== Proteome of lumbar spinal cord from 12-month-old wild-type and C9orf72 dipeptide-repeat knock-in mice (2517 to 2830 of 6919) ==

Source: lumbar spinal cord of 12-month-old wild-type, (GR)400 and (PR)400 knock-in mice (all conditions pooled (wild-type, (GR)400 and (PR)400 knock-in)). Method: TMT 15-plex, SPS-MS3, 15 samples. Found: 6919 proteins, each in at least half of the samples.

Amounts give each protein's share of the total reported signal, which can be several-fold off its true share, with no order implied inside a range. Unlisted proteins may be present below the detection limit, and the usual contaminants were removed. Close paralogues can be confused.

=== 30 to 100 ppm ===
Abca7 ATP-binding cassette sub-family A member 7 [Q91V24]
Acad10 Acyl-CoA dehydrogenase family member 10 [Q8K370]
Acbd3 Golgi resident protein GCP60 [Q8BMP6]
Acbd5 Acyl-CoA-binding domain-containing protein 5 [Q5XG73]
Acp6 Lysophosphatidic acid phosphatase type 6 [Q8BP40]
Adi1 Acireductone dioxygenase [Q99JT9]
Agap3 Arf-GAP with GTPase, ANK repeat and PH domain-containing protein 3 [Q8VHH5]
Akap5 A-kinase anchor protein 5 [D3YVF0]
Akap7 A-kinase anchor protein 7 isoform alpha [O55074]
Akt3 RAC-gamma serine/threonine-protein kinase [Q9WUA6]
Aldh1b1 Aldehyde dehydrogenase X, mitochondrial [Q9CZS1]
Amer2 APC membrane recruitment protein 2 [Q8CCJ4]
Ankrd13d Ankyrin repeat domain-containing protein 13D [Q6PD24]
Anpep Aminopeptidase N [P97449]
Apc Adenomatous polyposis coli protein [Q61315]
Apoo MICOS complex subunit Mic26 [Q9DCZ4]
Aqp4 Aquaporin-4 [P55088]
Arhgef2 Rho guanine nucleotide exchange factor 2 [Q60875]
Armt1 Damage-control phosphatase ARMT1 [A6H630]
Asap2 Arf-GAP with SH3 domain, ANK repeat and PH domain-containing protein 2 [Q7SIG6]
Asph Aspartyl/asparaginyl beta-hydroxylase [Q8BSY0]
Aspn Asporin [Q99MQ4]
Atl2 Atlastin-2 [Q6PA06]
Atp5mk ATP synthase F(0) complex subunit k, mitochondrial [Q78IK2]
Avl9 Late secretory pathway protein AVL9 homolog [Q80U56]
Bcap29 B-cell receptor-associated protein 29 [Q61334]
Bcar1 Breast cancer anti-estrogen resistance protein 1 [Q61140]
Bckdha 2-oxoisovalerate dehydrogenase subunit alpha, mitochondrial [P50136]
Bicd2 Protein bicaudal D homolog 2 [Q921C5]
Bola2 BolA-like protein 2 [Q8BGS2]
Brcc3 Lys-63-specific deubiquitinase BRCC36 [P46737]
C2cd2l Phospholipid transfer protein C2CD2L [Q80X80]
Cadps2 Calcium-dependent secretion activator 2 [Q8BYR5]
Camk4 Calcium/calmodulin-dependent protein kinase type IV [P08414]
Cbs Cystathionine beta-synthase [Q91WT9]
Cbx5 Chromobox protein homolog 5 [Q61686]
Cc2d1a Coiled-coil and C2 domain-containing protein 1A [Q8K1A6]
Ccdc47 PAT complex subunit CCDC47 [Q9D024]
Ccdc51 Mitochondrial potassium channel [Q3URS9]
Ccdc91 Coiled-coil domain-containing protein 91 [Q9D8L5]
Cd151 CD151 antigen [O35566]
Cd59a CD59A glycoprotein [O55186]
Cd81 CD81 antigen [P35762]
Cdc42ep4 Cdc42 effector protein 4 [Q9JM96]
Cdipt CDP-diacylglycerol--inositol 3-phosphatidyltransferase [Q8VDP6]
Chga Chromogranin-A [P26339]
Chgb Secretogranin-1 [P16014]
Cisd3 CDGSH iron-sulfur domain-containing protein 3, mitochondrial [B1AR13]
Clcn2 Chloride channel protein 2 [Q9R0A1]
Cops8 COP9 signalosome complex subunit 8 [Q8VBV7]
Copz1 Coatomer subunit zeta-1 [P61924]
Coq5 2-methoxy-6-polyprenyl-1,4-benzoquinol methylase, mitochondrial [Q9CXI0]
Cox7a2 Cytochrome c oxidase subunit 7A2, mitochondrial [P48771]
Cplx2 Complexin-2 [P84086]
Crbn Protein cereblon [Q8C7D2]
Csnk1e Casein kinase I isoform epsilon [Q9JMK2]
Ctsf Cathepsin F [Q9R013]
Cwc15 Spliceosome-associated protein CWC15 homolog [Q9JHS9]
Cyb5a Cytochrome b5 [P56395]
Cygb Cytoglobin [Q9CX80]
Cyp4v2 Cytochrome P450 4V2 [Q9DBW0]
Cyp51a1 Lanosterol 14-alpha demethylase [Q8K0C4]
Dao D-amino-acid oxidase [P18894]
Ddc Aromatic-L-amino-acid decarboxylase [O88533]
Ddx18 ATP-dependent RNA helicase DDX18 [Q8K363]
Ddx21 Nucleolar RNA helicase 2 [Q9JIK5]
Ddx42 ATP-dependent RNA helicase DDX42 [Q810A7]
Dgkb Diacylglycerol kinase beta [Q6NS52]
Dlg3 Disks large homolog 3 [P70175]
Dnajb11 DnaJ homolog subfamily B member 11 [Q99KV1]
Dnajb2 DnaJ homolog subfamily B member 2 [Q9QYI5]
Dnajc3 DnaJ homolog subfamily C member 3 [Q91YW3]
Dnajc7 DnaJ homolog subfamily C member 7 [Q9QYI3]
Dock3 Dedicator of cytokinesis protein 3 [Q8CIQ7]
Dock4 Dedicator of cytokinesis protein 4 [P59764]
Dpm1 Dolichol-phosphate mannosyltransferase subunit 1 [O70152]
Dpp8 Dipeptidyl peptidase 8 [Q80YA7]
Dtymk Thymidylate kinase [P97930]
Dusp3 Dual specificity protein phosphatase 3 [Q9D7X3]
Dzank1 Double zinc ribbon and ankyrin repeat-containing protein 1 [Q8C008]
Ecsit Evolutionarily conserved signaling intermediate in Toll pathway, mitochondrial [Q9QZH6]
Efl1 Elongation factor-like GTPase 1 [Q8C0D5]
Efnb3 Ephrin-B3 [O35393]
Ehbp1 EH domain-binding protein 1 [Q69ZW3]
Eif5b Eukaryotic translation initiation factor 5B [Q05D44]
Elavl3 ELAV-like protein 3 [Q60900]
Elp2 Elongator complex protein 2 [Q91WG4]
Eml4 Echinoderm microtubule-associated protein-like 4 [Q3UMY5]
Enpep Glutamyl aminopeptidase [P16406]
Erc1 ELKS/Rab6-interacting/CAST family member 1 [Q99MI1]
Esyt2 Extended synaptotagmin-2 [Q3TZZ7]
Exoc2 Exocyst complex component 2 [Q9D4H1]
Exoc3 Exocyst complex component 3 [Q6KAR6]
Faim2 Protein lifeguard 2 [Q8K097]
Fam210a Protein FAM210A [Q8BGY7]
Fam234b Protein FAM234B [Q8BYI8]
Fbxo22 F-box only protein 22 [Q78JE5]
Fbxo41 F-box only protein 41 [Q6NS60]
Fdft1 Squalene synthase [P53798]
Fkbp15 FK506-binding protein 15 [Q6P9Q6]
Ftl1 Ferritin light chain 1 [P29391]
Fxr1 RNA-binding protein FXR1 [Q61584]
Gamt Guanidinoacetate N-methyltransferase [O35969]
Gas7 Growth arrest-specific protein 7 [Q60780]
Gba2 Non-lysosomal glucosylceramidase [Q69ZF3]
Gcsh Glycine cleavage system H protein, mitochondrial [Q91WK5]
Gde1 Glycerophosphodiester phosphodiesterase 1 [Q9JL56]
Gga3 ADP-ribosylation factor-binding protein GGA3 [Q8BMI3]
Ggt7 Glutathione hydrolase 7 [Q99JP7]
Gna12 Guanine nucleotide-binding protein subunit alpha-12 [P27600]
Gng5 Guanine nucleotide-binding protein G(I)/G(S)/G(O) subunit gamma-5 [Q80SZ7]
Golga7 Golgin subfamily A member 7 [Q91W53]
Golph3 Golgi phosphoprotein 3 [Q9CRA5]
Gorasp2 Golgi reassembly-stacking protein 2 [Q99JX3]
Grm7 Metabotropic glutamate receptor 7 [Q68ED2]
Grsf1 G-rich sequence factor 1 [Q8C5Q4]
Gsdme Gasdermin-E [Q9Z2D3]
Gstm2 Glutathione S-transferase Mu 2 [P15626]
H2az2/H2az1 Histone H2A.V [Q3THW5]
Hars2 Histidine--tRNA ligase, mitochondrial [Q99KK9]
Hdhd5 Haloacid dehalogenase-like hydrolase domain-containing 5 [Q91WM2]
Heatr5b HEAT repeat-containing protein 5B [Q8C547]
Hebp2 Heme-binding protein 2 [Q9WU63]
Hectd3 E3 ubiquitin-protein ligase HECTD3 [Q3U487]
Hnrnpul1 Heterogeneous nuclear ribonucleoprotein U-like protein 1 [Q8VDM6]
Homer1 Homer protein homolog 1 [Q9Z2Y3]
Htra1 Serine protease HTRA1 [Q9R118]
Iap IgE-binding protein [P03975]
Ica1 Islet cell autoantigen 1 [P97411]
Ipo4 Importin-4 [Q8VI75]
Ipo9 Importin-9 [Q91YE6]
Irgq Immunity-related GTPase family Q protein [Q8VIM9]
Itih5 Inter-alpha-trypsin inhibitor heavy chain H5 [Q8BJD1]
Jph3 Junctophilin-3 [Q9ET77]
Kank2 KN motif and ankyrin repeat domain-containing protein 2 [Q8BX02]
Kazn Kazrin [Q69ZS8]
Lman1 Protein ERGIC-53 [Q9D0F3]
Lman2 Vesicular integral-membrane protein VIP36 [Q9DBH5]
Lmbrd2 G-protein coupled receptor-associated protein LMBRD2 [Q8C561]
Lnpep Leucyl-cystinyl aminopeptidase [Q8C129]
Lrrfip1 Leucine-rich repeat flightless-interacting protein 1 [Q3UZ39]
Lyrm4 LYR motif-containing protein 4 [Q8K215]
Map2k7 Dual specificity mitogen-activated protein kinase kinase 7 [Q8CE90]
Mark3 MAP/microtubule affinity-regulating kinase 3 [Q03141]
Mcat Malonyl-CoA-acyl carrier protein transacylase, mitochondrial [Q8R3F5]
Mob2 MOB kinase activator 2 [Q8VI63]
Mob4 MOB-like protein phocein [Q6PEB6]
Mocs3 Adenylyltransferase and sulfurtransferase MOCS3 [A2BDX3]
Mon2 Protein MON2 homolog [Q80TL7]
Mri1 Methylthioribose-1-phosphate isomerase [Q9CQT1]
Mrpl11 Large ribosomal subunit protein uL11m [Q9CQF0]
Mrpl30 Large ribosomal subunit protein uL30m [Q9D7N6]
Mrpl39 Large ribosomal subunit protein mL39 [Q9JKF7]
Mrps11 Small ribosomal subunit protein uS11m [Q9DCA2]
Mrps15 Small ribosomal subunit protein uS15m [Q9DC71]
Mrps16 Small ribosomal subunit protein bS16m [Q9CPX7]
Mrps23 Small ribosomal subunit protein mS23 [Q8VE22]
Mrps7 Small ribosomal subunit protein uS7m [Q80X85]
Mtmr1 Phosphatidylinositol-3-phosphate phosphatase MTMR1 [Q9Z2C4]
Myadm Myeloid-associated differentiation marker [O35682]
Naa35 N-alpha-acetyltransferase 35, NatC auxiliary subunit [Q6PHQ8]
Nat8l N-acetylaspartate synthetase [Q3UGX3]
Nck2 Cytoplasmic protein NCK2 [O55033]
Ncln BOS complex subunit NCLN [Q8VCM8]
Ncoa7 Nuclear receptor coactivator 7 [Q6DFV7]
Ncs1 Neuronal calcium sensor 1 [Q8BNY6]
Ndufb7 NADH dehydrogenase [ubiquinone] 1 beta subcomplex subunit 7 [Q9CR61]
Neo1 Neogenin [P97798]
Nf2 Merlin [P46662]
Ngly1 Peptide-N(4)-(N-acetyl-beta-glucosaminyl)asparagine amidase [Q9JI78]
Nop58 Nucleolar protein 58 [Q6DFW4]
Nploc4 Nuclear protein localization protein 4 homolog [P60670]
Nrbp2 Nuclear receptor-binding protein 2 [Q91V36]
Nrsn1 Neurensin-1 [P97799]
Nsun2 RNA cytosine C(5)-methyltransferase NSUN2 [Q1HFZ0]
Nt5c3b 7-methylguanosine phosphate-specific 5'-nucleotidase [Q3UFY7]
Ntrk2 BDNF/NT-3 growth factors receptor [P15209]
Nub1 NEDD8 ultimate buster 1 [P54729]
Nudt16 U8 snoRNA-decapping enzyme [Q6P3D0]
Optn Optineurin [Q8K3K8]
Osbpl9 Oxysterol-binding protein-related protein 9 [A2A8Z1]
Pacsin3 Protein kinase C and casein kinase II substrate protein 3 [Q99JB8]
Papss1 Bifunctional 3'-phosphoadenosine 5'-phosphosulfate synthase 1 [Q60967]
Pcbd2 Pterin-4-alpha-carbinolamine dehydratase 2 [Q9CZL5]
Pcnp PEST proteolytic signal-containing nuclear protein [Q6P8I4]
Pde1c Dual specificity calcium/calmodulin-dependent 3',5'-cyclic nucleotide phosphodiesterase 1C [Q64338]
Pfdn6 Prefoldin subunit 6 [Q03958]
Pgam5 Serine/threonine-protein phosphatase PGAM5, mitochondrial [Q8BX10]
Pggt1b Geranylgeranyl transferase type-1 subunit beta [Q8BUY9]
Pgs1 CDP-diacylglycerol--glycerol-3-phosphate 3-phosphatidyltransferase, mitochondrial [Q8BHF7]
Pik3r1 Phosphatidylinositol 3-kinase regulatory subunit alpha [P26450]
Pitpnm2 Membrane-associated phosphatidylinositol transfer protein 2 [Q6ZPQ6]
Plcg1 1-phosphatidylinositol 4,5-bisphosphate phosphodiesterase gamma-1 [Q62077]
Plekha6 Pleckstrin homology domain-containing family A member 6 [Q7TQG1]
Pmm2 Phosphomannomutase 2 [Q9Z2M7]
Pnkd Probable thioesterase PNKD [Q69ZP3]
Pnn Pinin [O35691]
Poglut1 Protein O-glucosyltransferase 1 [Q8BYB9]
Polr2a DNA-directed RNA polymerase II subunit RPB1 [P08775]
Ppfia2 Liprin-alpha-2 [Q8BSS9]
Ppm1f Protein phosphatase 1F [Q8CGA0]
Ppm1g Protein phosphatase 1G [Q61074]
Ppp6r3 Serine/threonine-protein phosphatase 6 regulatory subunit 3 [Q922D4]
Preb Guanine nucleotide-exchange factor SEC12 [Q9WUQ2]
Prkar1b cAMP-dependent protein kinase type I-beta regulatory subunit [P12849]
Prkg1 cGMP-dependent protein kinase 1 [P0C605]
Prrt3 Proline-rich transmembrane protein 3 [Q6PE13]
Psmb2 Proteasome subunit beta type-2 [Q9R1P3]
Ptbp2 Polypyrimidine tract-binding protein 2 [Q91Z31]
Ptma Prothymosin alpha [P26350]
Ptn Pleiotrophin [P63089]
Ptprn Receptor-type tyrosine-protein phosphatase-like N [Q60673]
Ptrhd1 Putative peptidyl-tRNA hydrolase PTRHD1 [D3Z4S3]
Q8C3W1 Uncharacterized protein C1orf198 homolog
Rab27b Ras-related protein Rab-27B [Q99P58]
Rabl6 Rab-like protein 6 [Q5U3K5]
Rbbp7 Histone-binding protein RBBP7 [Q60973]
Rbm39 RNA-binding protein 39 [Q8VH51]
Rbp1 Retinol-binding protein 1 [Q00915]
Rdh11 Retinol dehydrogenase 11 [Q9QYF1]
Rdh14 Retinol dehydrogenase 14 [Q9ERI6]
Reep5 Receptor expression-enhancing protein 5 [Q60870]
Rgs10 Regulator of G-protein signaling 10 [Q9CQE5]
Rilpl1 RILP-like protein 1 [Q9JJC6]
Rims1 Regulating synaptic membrane exocytosis protein 1 [Q99NE5]
Rnf31 E3 ubiquitin-protein ligase RNF31 [Q924T7]
RO60 RNA-binding protein Ro60 [O08848]
Rpl36a Large ribosomal subunit protein eL42 [P83882]
Rps6ka2 Ribosomal protein S6 kinase alpha-2 [Q9WUT3]
RtcA RNA 3'-terminal phosphate cyclase [Q9D7H3]
Sar1b Small COPII coat GTPase SAR1B [Q9CQC9]
Sars2 Serine--tRNA ligase, mitochondrial [Q9JJL8]
Sart1 U4/U6.U5 tri-snRNP-associated protein 1 [Q9Z315]
Sbspon Somatomedin-B and thrombospondin type-1 domain-containing protein [Q3UPR9]
Scg3 Secretogranin-3 [P47867]
Scn4b Sodium channel regulatory subunit beta-4 [Q7M729]
Scrib Protein scribble homolog [Q80U72]
Sdf4 45 kDa calcium-binding protein [Q61112]
Sema4d Semaphorin-4D [O09126]
Septin10 Septin-10 [Q8C650]
Sh3gl3 Endophilin-A3 [Q62421]
Sh3kbp1 SH3 domain-containing kinase-binding protein 1 [Q8R550]
Sirt5 NAD-dependent protein deacylase sirtuin-5, mitochondrial [Q8K2C6]
Slc1a4 Neutral amino acid transporter A [O35874]
Slc25a23 Mitochondrial adenyl nucleotide antiporter SLC25A23 [Q6GQS1]
Slc30a1 Proton-coupled zinc antiporter SLC30A1 [Q60738]
Slc30a3 Probable proton-coupled zinc antiporter SLC30A3 [P97441]
Slc39a10 Zinc transporter ZIP10 [Q6P5F6]
Slc43a2 Large neutral amino acids transporter small subunit 4 [Q8CGA3]
Smad2/Smad3 Mothers against decapentaplegic homolog 2 [Q62432]
Smarca5 SWI/SNF-related matrix-associated actin-dependent regulator of chromatin subfamily A member 5 [Q91ZW3]
Snrpa U1 small nuclear ribonucleoprotein A [Q62189]
Snrpb/Snrpn Small nuclear ribonucleoprotein-associated protein B [P27048]
Snw1 SNW domain-containing protein 1 [Q9CSN1]
Snx30 Sorting nexin-30 [Q8CE50]
Son Protein SON [Q9QX47]
Sorl1 Sortilin-related receptor [O88307]
Spock2 Testican-2 [Q9ER58]
Srm Spermidine synthase [Q64674]
Srsf3 Serine/arginine-rich splicing factor 3 [P84104]
Srsf5 Serine/arginine-rich splicing factor 5 [O35326]
Strn4 Striatin-4 [P58404]
Suox Sulfite oxidase, mitochondrial [Q8R086]
Syap1 Synapse-associated protein 1 [Q9D5V6]
Syngr3 Synaptogyrin-3 [Q8R191]
Syt3 Synaptotagmin-3 [O35681]
Taco1 Translational activator of cytochrome c oxidase 1 [Q8K0Z7]
Tars2 Threonine--tRNA ligase, mitochondrial [Q3UQ84]
Tbc1d4 TBC1 domain family member 4 [Q8BYJ6]
Tmem263 Transmembrane protein 263 [Q9DAM7]
Tmsb4x Thymosin beta-4 [P20065]
Tmx2 Thioredoxin-related transmembrane protein 2 [Q9D710]
Tnpo3 Transportin-3 [Q6P2B1]
Tns3 Tensin-3 [Q5SSZ5]
Tomm22 Mitochondrial import receptor subunit TOM22 homolog [Q9CPQ3]
Tomm40 Mitochondrial import receptor subunit TOM40 homolog [Q9QYA2]
Tpm2 Tropomyosin beta chain [P58774]
Tra2b Transformer-2 protein homolog beta [P62996]
Trappc3 Trafficking protein particle complex subunit 3 [O55013]
Tsc22d4 TSC22 domain family protein 4 [Q9EQN3]
Tsfm Elongation factor Ts, mitochondrial [Q9CZR8]
Ttbk1 Tau-tubulin kinase 1 [Q6PCN3]
Ttc38 Tetratricopeptide repeat protein 38 [A3KMP2]
Ttc39c Tetratricopeptide repeat protein 39C [Q8VE09]
Ttc9 Tetratricopeptide repeat protein 9A [Q3V038]
Ttl Tubulin--tyrosine ligase [P38585]
Tuba8 Tubulin alpha-8 chain [Q9JJZ2]
Tubgcp2 Gamma-tubulin complex component 2 [Q921G8]
Txlna Alpha-taxilin [Q6PAM1]
Ube2f/Ube2fb NEDD8-conjugating enzyme UBE2F [Q9CY34]
Ube2i SUMO-conjugating enzyme UBC9 [P63280]
Ube2q1 Ubiquitin-conjugating enzyme E2 Q1 [Q7TSS2]
Ube2v2 Ubiquitin-conjugating enzyme E2 variant 2 [Q9D2M8]
Ube4b Ubiquitin conjugation factor E4 B [Q9ES00]
Ubr2 E3 ubiquitin-protein ligase UBR2 [Q6WKZ8]
Ubtf Nucleolar transcription factor 1 [P25976]
Uchl5 Ubiquitin carboxyl-terminal hydrolase isozyme L5 [Q9WUP7]
Umps Uridine 5'-monophosphate synthase [P13439]
Usp24 Ubiquitin carboxyl-terminal hydrolase 24 [B1AY13]
Usp47 Ubiquitin carboxyl-terminal hydrolase 47 [Q8BY87]
Uvrag UV radiation resistance-associated protein [Q8K245]
Vamp7 Vesicle-associated membrane protein 7 [P70280]
Vps35l VPS35 endosomal protein-sorting factor-like [Q8BWQ6]
Vps36 Vacuolar protein-sorting-associated protein 36 [Q91XD6]
Vps39 Vam6/Vps39-like protein [Q8R5L3]
Vps41 Vacuolar protein sorting-associated protein 41 homolog [Q5KU39]
Vps45 Vacuolar protein sorting-associated protein 45 [P97390]
Wasf2 Actin-binding protein WASF2 [Q8BH43]
Wbp2 WW domain-binding protein 2 [P97765]
Wdr11 WD repeat-containing protein 11 [Q8K1X1]
Wdr44 WD repeat-containing protein 44 [Q6NVE8]
Xpot Exportin-T [Q9CRT8]
Xxylt1 Xyloside xylosyltransferase 1 [Q3U4G3]
Zrsr2-ps1 U2 small nuclear ribonucleoprotein auxiliary factor 35 kDa subunit-related protein 2-like [Q64707]